**Xenopus laevis nek1.L, Serine/threonine-protein kinase Nek1 isoform X3**

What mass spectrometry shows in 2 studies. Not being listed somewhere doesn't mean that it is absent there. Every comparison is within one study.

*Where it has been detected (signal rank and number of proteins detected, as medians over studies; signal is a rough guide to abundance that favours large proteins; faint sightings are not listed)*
  oocytes; no. 2600 of 5100 (1 study)

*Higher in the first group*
  Xenopus laevis A6-MCI kidney epithelial cells (inducible Multicilin) | dexamethasone (48 h) vs not induced | 1.9x (n=3)
  Xenopus laevis A6-MCI kidney epithelial cells (inducible Multicilin) | dexamethasone (72 h) vs not induced | 2.5x (n=3)